# PRAF2 (PRA1 family protein 2), Bos taurus

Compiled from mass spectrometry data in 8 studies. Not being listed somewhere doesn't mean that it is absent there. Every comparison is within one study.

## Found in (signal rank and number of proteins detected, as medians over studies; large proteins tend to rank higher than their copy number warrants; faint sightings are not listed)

* cumulus cells; #510 of 2100 (1 study)
* granulosa cells; #800 of 4100 (1 study)
* myoblasts; #1100 of 4800 (1 study)
* endometrial epithelial cells; #1000 of 1700 (1 study)
* testis; #2000 of 4400 (1 study)
* anterior pituitary; #2000 of 3800 (1 study)
* arcuate nucleus; #2600 of 4300 (1 study)

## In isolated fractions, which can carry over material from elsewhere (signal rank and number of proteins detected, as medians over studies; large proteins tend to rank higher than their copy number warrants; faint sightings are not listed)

* rod outer segments, membranes; #410 of 2900 (1 study)